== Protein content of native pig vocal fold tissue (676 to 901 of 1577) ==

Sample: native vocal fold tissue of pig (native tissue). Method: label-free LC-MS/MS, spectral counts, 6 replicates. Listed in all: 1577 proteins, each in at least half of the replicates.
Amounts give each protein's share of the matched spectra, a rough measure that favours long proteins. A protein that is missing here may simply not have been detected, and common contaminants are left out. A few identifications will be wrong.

- SLC25A5 – ADP/ATP translocase	190 ppm
- CDC37 – Hsp90 co-chaperone Cdc37	190 ppm
- USO1 – General vesicular transport factor p115	190 ppm
- LMCD1 – LIM and cysteine-rich domains protein 1	190 ppm
- HNRNPA3 – Heterogeneous nuclear ribonucleoprotein A3	190 ppm
- A0A8D0TBQ1 – Calcium-transporting ATPase	190 ppm
- CAMK2D – Calcium/calmodulin-dependent protein kinase type II subunit delta	190 ppm
- RAN – GTP-binding nuclear protein Ran	190 ppm
- PSMC3 – 26S proteasome regulatory subunit 6A	190 ppm
- ADIPOQ – Adiponectin, C1Q and collagen domain containing	180 ppm
- BZW1 – Basic leucine zipper and W2 domains 1	180 ppm, seen in 5 of 6
- RPL12 – Large ribosomal subunit protein uL11	180 ppm
- ILF3 – Interleukin enhancer binding factor 3	180 ppm
- PPP1R16A – Alanine aminotransferase 1	180 ppm, seen in 5 of 6
- NDUFS7 – NADH:ubiquinone oxidoreductase core subunit S7	180 ppm
- A0A4X1UYF0 – Complement factor I	180 ppm
- TPM4 – Tropomyosin alpha-4 chain	180 ppm
- CABP1 – Malectin	180 ppm
- SRP68 – Signal recognition particle subunit SRP68	180 ppm, seen in 5 of 6
- CHCHD3 – Coiled-coil-helix-coiled-coil-helix domain containing 3	180 ppm
- A0A8D1QPV4 – [histone H3]-lysine(4) N-trimethyltransferase	180 ppm
- PSME1 – Proteasome activator complex subunit 1	180 ppm
- STOM – Stomatin	180 ppm, seen in 5 of 6
- PPL – Periplakin	180 ppm, seen in 5 of 6
- RAB2A – RAB2A, member RAS onco family	180 ppm
- CRISP3 – Cysteine rich secretory protein 3	180 ppm
- S100A11 – Protein S100-A11	180 ppm
- NAXD – ATP-dependent (S)-NAD(P)H-hydrate dehydratase	180 ppm
- A0A4X1U1L3 – Ig-like domain-containing protein	180 ppm
- MYBPH – Myosin-binding protein H	180 ppm, seen in 5 of 6
- ECI2 – Enoyl-CoA delta isomerase 2	180 ppm
- MYBBP1A – MYB binding protein 1a	170 ppm, seen in 5 of 6
- NDUFA13 – NADH dehydrogenase [ubiquinone] 1 alpha subcomplex subunit 13	170 ppm
- FNTA – Protein farnesyltransferase/geranylgeranyltransferase type-1 subunit alpha	170 ppm, seen in 5 of 6
- PDHX – Dihydrolipoamide acetyltransferase component of pyruvate dehydrogenase complex	170 ppm
- RPL5 – Large ribosomal subunit protein uL18	170 ppm
- COX6C – Cytochrome c oxidase subunit 6C	170 ppm
- A0A480LDN1 – Macrophage-capping protein	170 ppm
- A0A287ALJ2 – Parvalbumin	170 ppm
- C1QBP – Complement component 1 Q subcomponent-binding protein, mitochondrial	170 ppm
- PSME2 – Proteasome activator complex subunit 2	170 ppm, seen in 4 of 6
- HNRNPC – Heteroous nuclear ribonucleoprotein C	170 ppm
- FKBP3 – peptidylprolyl isomerase	170 ppm
- HNRNPD – Heterogeneous nuclear ribonucleoprotein D0	170 ppm
- FIS1 – Mitochondrial fission 1 protein	170 ppm
- CNPY2 – Canopy FGF signaling regulator 2	170 ppm
- HNRNPL – Heteroous nuclear ribonucleoprotein L	170 ppm
- A0A8D1BH19 – COP9 signalosome subunit 3	170 ppm
- HIBADH – 3-hydroxyisobutyrate dehydrogenase, mitochondrial	170 ppm
- FHL3 – Four and a half LIM domains protein 3	170 ppm
- NUCB2 – EF-hand domain-containing protein	170 ppm, seen in 5 of 6
- LGALS3 – Galectin	170 ppm
- A0A480WAI5 – Laminin subunit alpha-4	170 ppm
- TMEM43 – Transmembrane protein 43	170 ppm
- RPS28 – Small ribosomal subunit protein eS28	170 ppm
- ARPC4 – Actin-related protein 2/3 complex subunit 4	170 ppm
- PACSIN3 – Protein kinase C and casein kinase substrate in neurons 3	170 ppm
- KNSTRN – Isovaleryl-CoA dehydrogenase, mitochondrial	160 ppm, seen in 5 of 6
- HNRNPAB – Heterogeneous nuclear ribonucleoprotein A/B	160 ppm
- FARSA – Phenylalanine--tRNA ligase alpha subunit	160 ppm, seen in 5 of 6
- PCCB – Propionyl-CoA carboxylase beta chain, mitochondrial	160 ppm
- ACSF2 – Medium-chain acyl-CoA ligase ACSF2, mitochondrial	160 ppm
- CSRP3 – Cysteine and glycine rich protein 3	160 ppm, seen in 5 of 6
- APOC3 – Apolipoprotein C-III	160 ppm
- MT-ND1 – NADH-ubiquinone oxidoreductase chain 1	160 ppm
- PNP – Purine nucleoside phosphorylase	160 ppm
- KPNA3 – Importin subunit alpha	160 ppm, seen in 5 of 6
- CFD – Complement factor D	160 ppm
- RPL10A – Large ribosomal subunit protein uL1	160 ppm
- HP1BP3 – Heterochromatin protein 1-binding protein 3	160 ppm
- A0A4X1VYT5 – Ferritin	160 ppm
- ALDH1L2 – 10-formyltetrahydrofolate dehydrogenase	160 ppm, seen in 5 of 6
- A0A8D0PG28 – Large ribosomal subunit protein uL5	160 ppm
- RAB5B – RAB5B, member RAS onco family	160 ppm
- ERGIC1 – Endoplasmic reticulum-Golgi intermediate compartment protein	160 ppm
- ISOC2 – Isochorismatase domain containing 2	160 ppm
- A0A4X1SFP7 – NADH dehydrogenase [ubiquinone] 1 alpha subcomplex subunit 2	160 ppm
- NDUFB11 – NADH dehydrogenase [ubiquinone] 1 beta subcomplex subunit 11, mitochondrial	160 ppm
- HINT2 – Histidine triad nucleotide binding protein 2	160 ppm
- PDXDC1 – Pyridoxal-dependent decarboxylase domain-containing protein 1	160 ppm, seen in 5 of 6
- PSMD1 – 26S proteasome non-ATPase regulatory subunit 1	160 ppm
- HSPA4 – Heat shock 70 kDa protein 4	160 ppm
- ACO1 – Cytoplasmic aconitate hydratase	160 ppm, seen in 5 of 6
- A0A8D0TYJ4 – Lactoperoxidase	160 ppm, seen in 5 of 6
- COPB1 – Coatomer subunit beta	160 ppm, seen in 5 of 6
- PCYOX1 – Prenylcysteine oxidase 1	160 ppm
- PA2G4 – Proliferation-associated protein 2G4	160 ppm
- RPS11 – Small ribosomal subunit protein uS17	160 ppm
- DCTN2 – Dynactin subunit 2	160 ppm
- PRKACA – cAMP-dependent protein kinase catalytic subunit alpha	150 ppm
- NAPRT1 – Nicotinate phosphoribosyltransferase	150 ppm, seen in 4 of 6
- A0A4X1W4I1 – Ig-like domain-containing protein	150 ppm
- LMAN1 – Lectin, mannose binding 1	150 ppm
- HNRNPA1 – Heteroous nuclear ribonucleoprotein A1	150 ppm
- SYPL2 – Synaptophysin like 2	150 ppm
- SUN2 – Sad1 and UNC84 domain containing 2	150 ppm, seen in 5 of 6
- ATP5PF – ATP synthase peripheral stalk subunit F6, mitochondrial	150 ppm
- KLHL40 – Kelch like family member 40	150 ppm, seen in 5 of 6
- XPO5 – Exportin-5	150 ppm
- A0A8D0XYC4 – Large ribosomal subunit protein uL13	150 ppm
- A0A4X1W695 – Protein-arginine deiminase	150 ppm, seen in 5 of 6
- RIDA – 2-iminobutanoate/2-iminopropanoate deaminase	150 ppm
- SLC4A1 – Anion exchange protein	150 ppm
- COX7A1 – Cytochrome c oxidase subunit 7A1, mitochondrial	150 ppm
- Q29550 – Liver carboxylesterase	150 ppm
- ECHDC1 – Ethylmalonyl-CoA decarboxylase	150 ppm
- A0A480WRN0 – Acetyl-coenzyme A synthetase	150 ppm
- RPL13 – 60S ribosomal protein L13	150 ppm
- A0A8D1YUE6 – Myosin-binding protein C, fast-type	150 ppm
- CNN2 – Calponin-2	150 ppm
- DNM2 – Dynamin-2	150 ppm, seen in 5 of 6
- A0A8D1AV54 – Septin	150 ppm
- STIP1 – Stress-induced-phosphoprotein 1	150 ppm
- RPL23A – Large ribosomal subunit protein uL23	150 ppm
- MUC5B – Mucin 5B, oligomeric mucus/gel-forming	150 ppm, seen in 5 of 6
- MYL12A – Myosin light chain 12A	140 ppm
- SARS1 – Serine--tRNA ligase, cytoplasmic	140 ppm
- TUBA1A – Tubulin alpha-1A chain	140 ppm
- RCN2 – Reticulocalbin-2	140 ppm
- A0A8D1C2U1 – Very-long-chain enoyl-CoA reductase	140 ppm, seen in 5 of 6
- A0A480RQY4 – Myosin-10	140 ppm
- S100A14 – Protein S100-A14	140 ppm
- A0A8D0TWB7 – Tropomodulin 3	140 ppm, seen in 5 of 6
- A0A4X1V3L5 – Nuclear mitotic apparatus protein 1 N-terminal hook domain-containing protein	140 ppm, seen in 5 of 6
- RPL31 – Large ribosomal subunit protein eL31	140 ppm
- BPIFA2 – BPI fold containing family A member 2	140 ppm, seen in 5 of 6
- SDHC – Succinate dehydrogenase cytochrome b560 subunit, mitochondrial	140 ppm
- AK3 – GTP:AMP phosphotransferase AK3, mitochondrial	140 ppm
- A0A4X1STW9 – Short chain dehydrogenase/reductase family 16C member 5	140 ppm
- PSMA2 – Proteasome subunit alpha type-2	140 ppm, seen in 5 of 6
- RPS6 – 40S ribosomal protein S6	140 ppm
- MAOB – Amine oxidase [flavin-containing] B	140 ppm, seen in 5 of 6
- A0A8D0XV67 – Isocitrate dehydrogenase	140 ppm
- ARCN1 – Coatomer subunit delta	140 ppm
- RTRAF – RNA transcription, translation and transport factor protein	140 ppm, seen in 5 of 6
- VARS1 – Valine--tRNA ligase	140 ppm, seen in 5 of 6
- MOGS – Mannosyl-oligosaccharide glucosidase	140 ppm, seen in 4 of 6
- F1S0D9 – Aspartate--tRNA ligase, cytoplasmic	140 ppm
- GMDS – GDP-mannose 4,6 dehydratase	140 ppm
- RAC2 – small monomeric GTPase	140 ppm
- A0A8D0MTK6 – Niban 1/2/3 domain-containing protein	140 ppm, seen in 5 of 6
- PURA – Purine rich element binding protein A	140 ppm
- SQOR – Sulfide:quinone oxidoreductase, mitochondrial	140 ppm
- HNRNPH1 – Heteroous nuclear ribonucleoprotein H1	140 ppm
- MIF – Macrophage migration inhibitory factor	140 ppm
- CPNE1 – Copine-1	140 ppm, seen in 5 of 6
- GPX3 – glutathione peroxidase	140 ppm
- COL5A2 – Collagen type V alpha 2 chain	130 ppm
- PSMD5 – 26S proteasome non-ATPase regulatory subunit 5	130 ppm
- KNG1 – Thiol proteinase inhibitor	130 ppm
- A0A4X1VW71 – Glycerol-3-phosphate phosphatase	130 ppm
- U2AF1 – Splicing factor U2AF 35 kDa subunit	130 ppm, seen in 5 of 6
- H1-0 – Histone H1.0	130 ppm
- THBS1 – Thrombospondin-1	130 ppm, seen in 5 of 6
- SURF4 – Surfeit locus protein 4	130 ppm, seen in 5 of 6
- COL4A2 – Collagen type IV alpha 2 chain	130 ppm
- A0A8D0MPW9 – Collagen IV NC1 domain-containing protein	130 ppm
- GCNT3 – Beta-1,3-galactosyl-O-glycosyl-glycoprotein beta-1,6-N-acetylglucosaminyltransferase 3	130 ppm, seen in 5 of 6
- A0A480PWJ1 – glycogenin glucosyltransferase	130 ppm
- QSOX1 – Sulfhydryl oxidase	130 ppm
- A0A480EZI2 – Target of Myb protein 1 isoform 1	130 ppm, seen in 5 of 6
- MYOF – Myoferlin	130 ppm, seen in 5 of 6
- PRKAR1A – cAMP-dependent protein kinase type I-alpha regulatory subunit	130 ppm
- ATP2A3 – Sarcoplasmic/endoplasmic reticulum calcium ATPase 3	130 ppm, seen in 5 of 6
- KYAT3 – Kynurenine--oxoglutarate transaminase 3	130 ppm
- RPL22 – Large ribosomal subunit protein eL22	130 ppm
- PRXL2A – Peroxiredoxin-like 2A	130 ppm
- A0A8D1XYF4 – Isocitrate dehydrogenase	130 ppm, seen in 5 of 6
- MYOZ2 – Calsarcin 1	130 ppm
- MTCH2 – Mitochondrial carrier homolog 2	130 ppm
- SLC12A2 – Solute carrier family 12 member 2	130 ppm
- LOC110255185 – C-type lectin domain-containing protein	130 ppm, seen in 5 of 6
- LETM1 – Mitochondrial proton/calcium exchanger protein	130 ppm, seen in 5 of 6
- TST – Sulfurtransferase	130 ppm, seen in 5 of 6
- RPS20 – Small ribosomal subunit protein uS10	130 ppm
- A0A8D0XIB9 – Receptor expression-enhancing protein	130 ppm, seen in 5 of 6
- HNRNPH3 – Heteroous nuclear ribonucleoprotein H3	130 ppm, seen in 5 of 6
- PREP – Prolyl endopeptidase	130 ppm
- CD47 – Leukocyte surface antigen CD47	130 ppm
- RPL23 – Large ribosomal subunit protein uL14	130 ppm
- A0A8D1NAP4 – NADH dehydrogenase [ubiquinone] iron-sulfur protein 4, mitochondrial	130 ppm
- PRKACB – cAMP-dependent protein kinase catalytic subunit beta	120 ppm
- A0A8D0NJR2 – DUF3456 domain-containing protein	120 ppm, seen in 5 of 6
- A0A480QWI4 – Histone H1.4	120 ppm, seen in 5 of 6
- TPPP3 – Tubulin polymerization-promoting protein family member 3	120 ppm
- USP5 – Ubiquitin carboxyl-terminal hydrolase 5	120 ppm
- ITGA6 – Integrin alpha-6	120 ppm
- GLO1 – Lactoylglutathione lyase	120 ppm
- S100A6 – Protein S100-A6	120 ppm
- STIM1 – Stromal interaction molecule 1	120 ppm, seen in 5 of 6
- PDXK – Pyridoxal kinase	120 ppm, seen in 5 of 6
- UQCRQ – Cytochrome b-c1 complex subunit 8	120 ppm
- BANF1 – Barrier-to-autointegration factor	120 ppm
- RPL19 – Ribosomal protein L19	120 ppm
- ATP5MK – ATP synthase membrane subunit k	120 ppm
- SYNPO2 – Synaptopodin-2	120 ppm
- CAVIN4 – Muscle-restricted coiled-coil protein	120 ppm
- DBI – Acyl-CoA-binding protein	120 ppm
- CALU – Calumenin	120 ppm
- EIF4H – Eukaryotic translation initiation factor 4H	120 ppm, seen in 3 of 6
- CRNN – Cornulin	120 ppm, seen in 4 of 6
- RAB10 – small monomeric GTPase	120 ppm
- NCBP1 – Nuclear cap-binding protein subunit 1	120 ppm, seen in 5 of 6
- GBE1 – 1,4-alpha-glucan-branching enzyme	120 ppm
- GARS1 – Glycine--tRNA ligase	120 ppm, seen in 5 of 6
- ST13 – ST13 Hsp70 interacting protein	120 ppm
- LOC100524679 – Uncharacterized protein	120 ppm, seen in 3 of 6
- HUWE1 – E3 ubiquitin-protein ligase HUWE1	120 ppm, seen in 5 of 6
- EPPK1 – Epiplakin	120 ppm
- UQCRH – Ubiquinol-cytochrome c reductase hinge protein	120 ppm
- NDUFB5 – NADH dehydrogenase [ubiquinone] 1 beta subcomplex subunit 5, mitochondrial	120 ppm
- PSMA6 – Mitochondrial ribonuclease P catalytic subunit	110 ppm
- A0A481D4T2 – Guanine nucleotide-binding protein G(I)/G(S)/G(T) subunit beta-2	110 ppm
- SNRNP200 – U5 small nuclear ribonucleoprotein 200 kDa helicase	110 ppm, seen in 5 of 6
- EHD1 – EH domain-containing protein 1	110 ppm
- PBXIP1 – PBX homeobox interacting protein 1	110 ppm
- NPG2 – Protegrin-2	110 ppm
- RAB7A – Ras-related protein Rab-7a	110 ppm
- SPTB – Spectrin beta chain	110 ppm, seen in 5 of 6
- RPL15 – Large ribosomal subunit protein eL15	110 ppm
- AP1G1 – AP-1 complex subunit gamma	110 ppm, seen in 5 of 6
- DNPEP – Aspartyl aminopeptidase	110 ppm, seen in 5 of 6
- SRSF7 – Serine/arginine-rich splicing factor 7	110 ppm
- RAD23B – UV excision repair protein RAD23	110 ppm
- A0A8D0SRD3 – Small ribosomal subunit protein uS8	110 ppm
- KIF5B – Kinesin-like protein	110 ppm, seen in 5 of 6